# mt-Nd3 NADH-ubiquinone oxidoreductase chain 3, Mus musculus

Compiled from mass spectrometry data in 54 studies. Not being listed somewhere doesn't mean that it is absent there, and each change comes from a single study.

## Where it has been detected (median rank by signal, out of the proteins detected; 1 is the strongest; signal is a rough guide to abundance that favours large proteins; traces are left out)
- gastrocnemius muscle | no. 420 of 4100 (3 studies, 340 to 1200)
- left ventricle | no. 440 of 3700 (2 studies, 300 to 570)
- pancreatic islets | no. 710 of 8500 (2 studies, 580 to 830)
- skeletal muscle | no. 530 of 3300 (5 studies, 300 to 1700)
- hypothalamus | no. 890 of 7100 (3 studies, 790 to 1600)
- subcutaneous white adipose tissue | no. 1300 of 6900 (2 studies, 1100 to 1500)
- prostate | no. 1000 of 3100 (2 studies, 820 to 1200)
- cone photoreceptors | no. 660 of 1100 (1 study)
- hepatocytes | no. 1500 of 5300 (2 studies, 1200 to 1900)
- striatum | no. 2400 of 6700 (2 studies, 450 to 4300)
- jejunum | no. 2500 of 6700 (2 studies, 2500 to 2600)
- spleen | no. 3000 of 8100 (4 studies, 1600 to 5600)
- cortical GFP-negative cells | no. 2700 of 4700 (1 study)
- heart left ventricle | no. 2800 of 5000 (1 study)
- primary hepatocytes | no. 2900 of 4900 (2 studies, 2600 to 3200)
- bone marrow-derived macrophages | no. 3500 of 6400 (2 studies, 2800 to 4300)
- CD8+ T cells | no. 4000 of 7100 (3 studies, 1800 to 4800)
- dorsal root ganglion | no. 4800 of 7600 (2 studies, 3200 to 6400)

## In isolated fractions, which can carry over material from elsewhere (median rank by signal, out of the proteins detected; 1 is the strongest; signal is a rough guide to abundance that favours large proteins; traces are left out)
- testis, extracellular vesicles | no. 140 of 500 (1 study)

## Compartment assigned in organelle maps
- mitochondrion | E14TG2a cells

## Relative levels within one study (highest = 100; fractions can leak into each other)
- fractions of neural stem cells: whole 100, cytosol 34, nucleus 31
- fractions of 4T1 cells: motile vesicles 100, 2800 g pellet 65, blebbisomes 60, large extracellular vesicles 10

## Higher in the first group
- 4 weeks vs 1 week of age [brain of C57BL/6J mice]: 2.5× (n=9)
- CD3/CD28 activation for 24 h vs non-stimulated, empty vector [primary CD4+ T cells from mice transduced with an empty vector]: 1.7× (n=4)
- CD3/CD28 activation for 48 h vs non-stimulated, empty vector [primary CD4+ T cells from mice transduced with an empty vector]: 2.4× (n=4)
- 4 weeks vs 1 week of age [kidney of C57BL/6J mice]: 3.2× (n=10)
- 4 weeks vs 1 week of age [spleen of C57BL/6J mice]: 1.7× (n=10)
- cold (5 °C) vs thermoneutral (30 °C), 3 weeks [subcutaneous white adipose tissue of male C57BL/6J mice]: 4× (n=5)

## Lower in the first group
- germline Ucp1 knockout vs wild type [brown adipose tissue of adult mice]: 2.4× (n=8)
- FOXK1 overexpression vs empty vector, both activated with CD3/CD28 for 48 h [primary CD4+ T cells from mice transduced with a Foxk1 vector vs primary CD4+ T cells from mice transduced with an empty vector]: 1.7× (n=4)
- CD3/CD28 stimulation for 48 h vs not stimulated, Foxk1 knockout [CD8+ T cells from wild-type mice]: 2× (n=4)
- Usp30 knockout vs wild type, IL-2 maintained [in vitro activated cytotoxic T lymphocytes from mouse, maintained in IL-2]: 4.2× (n=4)
- Usp30 knockout vs wild type, both restimulated with anti-CD3 for 4.5 h [in vitro activated cytotoxic T lymphocytes from mouse, maintained in IL-2]: 7.6× (n=4)
- Usp30 knockout vs wild type, both restimulated with anti-CD3 for 4.5 h plus cycloheximide [in vitro activated cytotoxic T lymphocytes from mouse, maintained in IL-2]: quantified only in WT TCR + CHX (n=4)
- spared nerve injury vs sham, 14 days after surgery [L3-5 dorsal root ganglia of 4-week-old male mice]: 1.8× (n=6)
- cardiomyocyte Rhot1/2 knockout vs control, at 4 weeks of age [left ventricular heart tissue of mice with cardiomyocyte-selective Rhot1/2 deletion or controls]: 1.7× (n=6)
- type 2 diabetes (DMSO vehicle) vs healthy control [hippocampus of adult mice]: 1.5× (n=4)
- liver-specific Uox knockout vs control [kidney of mice with hepatocyte-specific Uox deletion and control mice]: 1.5× (n=6)
- IMT vs vehicle, both on a chow diet [liver tissue of adult male C57BL/6N mice on a chow diet]: 2.5× (n=3)
- IMT vs vehicle, both on a high-fat diet [liver tissue of adult male C57BL/6N mice on a high-fat diet]: 2.7× (n=3)
- IMT vs vehicle, both on a chow diet [ultrapure mitochondria isolated from liver of adult male C57BL/6N mice on a chow diet]: 3.5× (n=3)
- IMT vs vehicle, both on a high-fat diet [ultrapure mitochondria isolated from liver of adult male C57BL/6N mice on a high-fat diet]: 4× (n=3)
- Neisseria OMVs (50 µg/mL, 24 h) vs PBS [mouse macrophages in culture]: 2.5× (n=3)
- postnatal day 15 vs day 10 [oocytes isolated from mouse ovaries]: 1.9× (n=6)
- Pkp2 conditional knockout vs control [right ventricle of mice]: 1.5× (n=5)
- homozygous R349P desmin knock-in vs wild type, type I fibers [laser-microdissected type I fibers of soleus and tibialis anterior muscle from mice]: 1.7× (n=3)
- PolgA mtDNA mutator vs wild type, both sedentary [striatum of 30-week-old male mice]: 1.5× (n=4)

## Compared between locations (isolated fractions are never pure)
- MoVes vs small EVs [extracellular vesicles from mouse 4T1 breast cancer cells]: quantified only in MoVes (n=3)
- MoVes vs large EVs [extracellular vesicles from mouse 4T1 breast cancer cells]: 8.5× higher (n=3)
- Lgr5-high cells vs Lgr5-low cells [Mus musculus]: 3.6× higher (n=12)
- nucleus vs whole cell input [mouse neural stem cells]: 3.2× lower (n=4)